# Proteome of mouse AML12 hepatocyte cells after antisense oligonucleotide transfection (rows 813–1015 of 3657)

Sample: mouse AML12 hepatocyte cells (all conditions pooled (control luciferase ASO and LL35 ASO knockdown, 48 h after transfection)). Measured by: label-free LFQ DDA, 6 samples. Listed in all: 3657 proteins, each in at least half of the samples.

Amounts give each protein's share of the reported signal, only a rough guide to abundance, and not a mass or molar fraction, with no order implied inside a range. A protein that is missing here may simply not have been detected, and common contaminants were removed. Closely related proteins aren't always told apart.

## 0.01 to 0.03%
Abcf2 ATP-binding cassette sub-family F member 2 [Q99LE6]
Acaa1a/Acaa1b 3-ketoacyl-CoA thiolase A, peroxisomal [Q921H8]
Acaa2 3-ketoacyl-CoA thiolase, mitochondrial [Q8BWT1]
Acadvl Very long-chain specific acyl-CoA dehydrogenase, mitochondrial [P50544]
Acox1 Peroxisomal acyl-coenzyme A oxidase 1 [Q9R0H0]
Acp1 Low molecular weight phosphotyrosine protein phosphatase [Q9D358]
Acsf2 Medium-chain acyl-CoA ligase ACSF2, mitochondrial [Q8VCW8]
Acsl3 Fatty acid CoA ligase Acsl3 [Q9CZW4]
Actl6a Actin-like protein 6A [Q9Z2N8]
Adh5 Alcohol dehydrogenase class-3 [P28474]
Adk Adenosine kinase [P55264]
Ago2 Protein argonaute-2 [Q8CJG0]
Aimp2 Aminoacyl tRNA synthase complex-interacting multifunctional protein 2 [Q8R010]
Aip AH receptor-interacting protein [O08915]
Ak2 Adenylate kinase 2, mitochondrial [Q9WTP6]
Aldh18a1 Delta-1-pyrroline-5-carboxylate synthase [Q9Z110]
Aldh9a1 4-trimethylaminobutyraldehyde dehydrogenase [Q9JLJ2]
Ankhd1 Ankyrin repeat and KH domain containing 1 [E9Q1M6]
Atad1 Outer mitochondrial transmembrane helix translocase [Q9D5T0]
Atl3 Atlastin-3 [Q91YH5]
Atp5mg ATP synthase F(0) complex subunit g, mitochondrial [Q9CPQ8]
Atp5mk ATP synthase F(0) complex subunit k, mitochondrial [Q78IK2]
Atp6v1g1 V-type proton ATPase subunit G 1 [Q9CR51]
Bclaf1 Bcl-2-associated transcription factor 1 [Q8K019]
Bola2 BolA-like protein 2 [Q8BGS2]
Bpnt1 3'(2'),5'-bisphosphate nucleotidase 1 [Q9Z0S1]
Bsg Basigin [P18572]
Bub3 Mitotic checkpoint protein BUB3 [Q9WVA3]
Cab39 Calcium-binding protein 39 [Q06138]
Carhsp1 Calcium-regulated heat stable protein 1 [Q9CR86]
Cast Calpastatin [P51125]
Cdv3 Protein CDV3 [Q4VAA2]
Cers2 Ceramide synthase 2 [Q924Z4]
Chchd2 Coiled-coil-helix-coiled-coil-helix domain-containing protein 2 [Q9D1L0]
Chd4 Chromodomain-helicase-DNA-binding protein 4 [Q6PDQ2]
Chmp4b Charged multivesicular body protein 4b [Q9D8B3]
Clta Clathrin light chain A [O08585]
Colgalt1 Procollagen galactosyltransferase 1 [Q8K297]
Copb2 Coatomer subunit beta' [O55029]
Copg1 Coatomer subunit gamma-1 [Q9QZE5]
Cox6c Cytochrome c oxidase subunit 6C [Q9CPQ1]
Cryz Quinone oxidoreductase [P47199]
Csde1 Cold shock domain-containing protein E1 [Q91W50]
Csrp1 Cysteine and glycine-rich protein 1 [P97315]
Ctsb Cathepsin B [P10605]
Dad1 Dolichyl-diphosphooligosaccharide--protein glycosyltransferase subunit DAD1 [P61804]
Dap Death-associated protein 1 [Q91XC8]
Ddb1 DNA damage-binding protein 1 [Q3U1J4]
Ddost Dolichyl-diphosphooligosaccharide--protein glycosyltransferase 48 kDa subunit [O54734]
Ddx3y ATP-dependent RNA helicase DDX3Y [Q62095]
Dhx15 ATP-dependent RNA helicase DHX15 [O35286]
Dlst Dihydrolipoyllysine-residue succinyltransferase component of 2-oxoglutarate dehydrogenase complex, mitochondrial [Q9D2G2]
Dnaja2 DnaJ homolog subfamily A member 2 [Q9QYJ0]
Dynlrb1 Dynein light chain roadblock-type 1 [P62627]
Ech1 Delta(3,5)-Delta(2,4)-dienoyl-CoA isomerase, mitochondrial [O35459]
Edf1 Endothelial differentiation-related factor 1 [Q9JMG1]
Eif3g Eukaryotic translation initiation factor 3 subunit G [Q9Z1D1]
Eif3m Eukaryotic translation initiation factor 3 subunit M [Q99JX4]
Emd Emerin [O08579]
Etfb Electron transfer flavoprotein subunit beta [Q9DCW4]
Ethe1 Persulfide dioxygenase ETHE1, mitochondrial [Q9DCM0]
Ewsr1 RNA-binding protein EWS [Q61545]
F11r Junctional adhesion molecule A [O88792]
Fads2 Acyl-CoA 6-desaturase [Q9Z0R9]
FAM120A Constitutive coactivator of PPAR-gamma-like protein 1 [Q6A0A9]
Farsa Phenylalanine--tRNA ligase alpha subunit [Q8C0C7]
Fblim1 Filamin-binding LIM protein 1 [Q71FD7]
Fhl2 Four and a half LIM domains protein 2 [O70433]
Fkbp3 Peptidyl-prolyl cis-trans isomerase FKBP3 [Q62446]
Fubp3 Far upstream element (FUSE) binding protein 3 [A2AJ72]
G3bp2 Ras GTPase-activating protein-binding protein 2 [P97379]
Gart Trifunctional purine biosynthetic protein adenosine-3 [Q64737]
Gmps GMP synthase [glutamine-hydrolyzing] [Q3THK7]
Grwd1 Glutamate-rich WD repeat-containing protein 1 [Q810D6]
Gsn Gelsolin [P13020]
Gspt1 Eukaryotic peptide chain release factor GTP-binding subunit ERF3A [Q8R050]
Gtf2i General transcription factor II-I [Q9ESZ8]
Gtpbp4 GTP-binding protein 4 [Q99ME9]
Heatr5b HEAT repeat-containing protein 5B [Q8C547]
Hexim1 Protein HEXIM1 [Q8R409]
Hmgcs1 Hydroxymethylglutaryl-CoA synthase, cytoplasmic [Q8JZK9]
Hnrnpul2 Heterogeneous nuclear ribonucleoprotein U-like protein 2 [Q00PI9]
Igf2bp3 Insulin-like growth factor 2 mRNA-binding protein 3 [Q9CPN8]
Ilf3 Interleukin enhancer-binding factor 3 [Q9Z1X4]
Ints3 Integrator complex subunit 3 [Q7TPD0]
Isyna1 Inositol-3-phosphate synthase 1 [Q9JHU9]
Jpt2 Jupiter microtubule associated homolog 2 [Q6PGH2]
Kif5b Kinesin-1 heavy chain [Q61768]
Kpna3 Importin subunit alpha-4 [O35344]
Kpna4 Importin subunit alpha-3 [O35343]
Ktn1 Kinectin [Q61595]
Lamtor5 Ragulator complex protein LAMTOR5 [Q9D1L9]
Lap3 Cytosol aminopeptidase [Q9CPY7]
Lbr Delta(14)-sterol reductase LBR [Q3U9G9]
Lonp1 Lon protease homolog, mitochondrial [Q8CGK3]
Lrpprc Leucine-rich PPR motif-containing protein, mitochondrial [Q6PB66]
Lsm3 U6 snRNA-associated Sm-like protein LSm3 [P62311]
Lypla1 Acyl-protein thioesterase 1 [P97823]
Map2k1 Dual specificity mitogen-activated protein kinase kinase 1 [P31938]
Mapk1 Mitogen-activated protein kinase 1 [P63085]
Mapk3 Mitogen-activated protein kinase 3 [Q63844]
Marcks Myristoylated alanine-rich C-kinase substrate [P26645]
Mcm2 DNA replication licensing factor MCM2 [P97310]
Mri1 Methylthioribose-1-phosphate isomerase [Q9CQT1]
Mta2 Metastasis-associated protein MTA2 [Q9R190]
Mtarc2 Mitochondrial amidoxime reducing component 2 [Q922Q1]
Myef2 Myelin expression factor 2 [Q8C854]
Myg1 MYG1 exonuclease [Q9JK81]
Naa10 N-alpha-acetyltransferase 10 [Q9QY36]
Napa Alpha-soluble NSF attachment protein [Q9DB05]
Ncstn Nicastrin [P57716]
Ndufab1 Acyl carrier protein, mitochondrial [Q9CR21]
Nhp2 H/ACA ribonucleoprotein complex subunit 2 [Q9CRB2]
Nmt1 Glycylpeptide N-tetradecanoyltransferase 1 [O70310]
Nudcd1 NudC domain-containing protein 1 [Q6PIP5]
Nudt21 Cleavage and polyadenylation specificity factor subunit 5 [Q9CQF3]
Nudt4/Nudt11/Nudt10 Diphosphoinositol polyphosphate phosphohydrolase 2 [Q8R2U6]
Pacsin2 Protein kinase C and casein kinase substrate in neurons protein 2 [Q9WVE8]
Pafah1b1 Platelet-activating factor acetylhydrolase IB subunit beta [P63005]
Pafah1b2 Platelet-activating factor acetylhydrolase IB subunit alpha2 [Q61206]
Pafah1b3 Platelet-activating factor acetylhydrolase IB subunit alpha1 [Q61205]
Pak2 Serine/threonine-protein kinase PAK 2 [Q8CIN4]
Parva Alpha-parvin [Q9EPC1]
Pck2 Phosphoenolpyruvate carboxykinase [GTP], mitochondrial [Q8BH04]
Pcmt1 Protein-L-isoaspartate(D-aspartate) O-methyltransferase [P23506]
Pdcd5 Programmed cell death protein 5 [P56812]
Pelo Protein pelota homolog [Q80X73]
Pepd Xaa-Pro dipeptidase [Q11136]
Pfas Phosphoribosylformylglycinamidine synthase [Q5SUR0]
Pfdn1 Prefoldin subunit 1 [Q9CWM4]
Pfdn5 Prefoldin subunit 5 [Q9WU28]
Picalm Phosphatidylinositol-binding clathrin assembly protein [Q7M6Y3]
Pip4k2c Phosphatidylinositol 5-phosphate 4-kinase type-2 gamma [Q91XU3]
Pitrm1 Presequence protease, mitochondrial [Q8K411]
Plrg1 Pleiotropic regulator 1 [Q922V4]
Pnn Pinin [O35691]
Por NADPH--cytochrome P450 reductase [P37040]
Ppl Periplakin [Q9R269]
Ppp1cb Serine/threonine-protein phosphatase PP1-beta catalytic subunit [P62141]
Ppp1r14b Protein phosphatase 1 regulatory subunit 14B [Q62084]
Ppp4r3b Serine/threonine-protein phosphatase 4 regulatory subunit 3B [Q922R5]
Prpf8 Pre-mRNA-processing-splicing factor 8 [Q99PV0]
Psmb5 Proteasome subunit beta type-5 [O55234]
Psmc5 26S proteasome regulatory subunit 8 [P62196]
Psme3 Proteasome activator complex subunit 3 [P61290]
Puf60 Poly(U)-binding-splicing factor PUF60 [Q3UEB3]
Qdpr Dihydropteridine reductase [Q8BVI4]
Rab2a/Rab2b Ras-related protein Rab-2A [P53994]
Raly RNA-binding protein Raly [Q64012]
Rap1b Ras-related protein Rap-1b [Q99JI6]
Rdx Radixin [P26043]
Rrp12 RRP12-like protein [Q6P5B0]
Rsl1d1 Ribosomal L1 domain-containing protein 1 [Q8BVY0]
Sacm1l Phosphatidylinositol-3-phosphatase SAC1 [Q9EP69]
Sae1 SUMO-activating enzyme subunit 1 [Q9R1T2]
Safb Scaffold attachment factor B1 [D3YXK2]
Scp2 Sterol carrier protein 2 [P32020]
Sec13 Protein SEC13 homolog [Q9D1M0]
Sf3b3 Splicing factor 3B subunit 3 [Q921M3]
Sfxn1 Sideroflexin-1 [Q99JR1]
Sfxn3 Sideroflexin-3 [Q91V61]
Sgta Small glutamine-rich tetratricopeptide repeat-containing protein alpha [Q8BJU0]
Sh3gl1 Endophilin-A2 [Q62419]
Shtn1 Shootin-1 [Q8K2Q9]
Sltm SAFB-like transcription modulator [Q8CH25]
Smc1a Structural maintenance of chromosomes protein 1A [Q9CU62]
Snrnp200 U5 small nuclear ribonucleoprotein 200 kDa helicase [Q6P4T2]
Snrnp70 U1 small nuclear ribonucleoprotein 70 kDa [Q62376]
Snrpa1 U2 small nuclear ribonucleoprotein A' [P57784]
Snrpc U1 small nuclear ribonucleoprotein C [Q62241]
Spcs1 Signal peptidase complex subunit 1 [Q9D958]
Src Proto-oncogene tyrosine-protein kinase Src [P05480]
Ssr1 Translocon-associated protein subunit alpha [Q9CY50]
Stard10 START domain-containing protein 10 [Q9JMD3]
Stub1 E3 ubiquitin-protein ligase CHIP [Q9WUD1]
Suclg2 Succinate--CoA ligase [GDP-forming] subunit beta, mitochondrial [Q9Z2I8]
Tbc1d15 TBC1 domain family member 15 [Q9CXF4]
Tmem109 Voltage-gated monoatomic cation channel TMEM109 [Q3UBX0]
Tpd52 Tumor protein D52 [Q62393]
Tpr Nucleoprotein TPR [F6ZDS4]
Trap1 Heat shock protein 75 kDa, mitochondrial [Q9CQN1]
Tsc22d1 TSC22 domain family protein 1 [P62500]
Txndc9 Thioredoxin domain-containing protein 9 [Q9CQ79]
U2surp U2 snRNP-associated SURP motif-containing protein [Q6NV83]
Uba2 SUMO-activating enzyme subunit 2 [Q9Z1F9]
Ubap2l Ubiquitin-associated protein 2-like [Q80X50]
Ube2d2/Ube2d3/Ube2d2b Ubiquitin-conjugating enzyme E2 D2 [P62838]
Ube2m NEDD8-conjugating enzyme Ubc12 [P61082]
Ubtf Nucleolar transcription factor 1 [P25976]
Uchl3/Uchl4 Ubiquitin carboxyl-terminal hydrolase isozyme L3 [Q9JKB1]
Uchl5 Ubiquitin carboxyl-terminal hydrolase isozyme L5 [Q9WUP7]
Ufm1 Ubiquitin-fold modifier 1 [P61961]
Uqcr10 Cytochrome b-c1 complex subunit 9 [Q8R1I1]
Uqcrq Cytochrome b-c1 complex subunit 8 [Q9CQ69]
Usp5 Ubiquitin carboxyl-terminal hydrolase 5 [P56399]
Vasp Vasodilator-stimulated phosphoprotein [P70460]
Vps26a Vacuolar protein sorting-associated protein 26A [P40336]
Vsig1 V-set and immunoglobulin domain-containing protein 1 [Q9D2J4]
Wdr18 WD repeat-containing protein 18 [Q4VBE8]
Wdr77 Methylosome protein WDR77 [Q99J09]
Xpo1 Exportin-1 [Q6P5F9]
Znf207 BUB3-interacting and GLEBS motif-containing protein ZNF207 [Q9JMD0]
Znrd2 Protein ZNRD2 [P56873]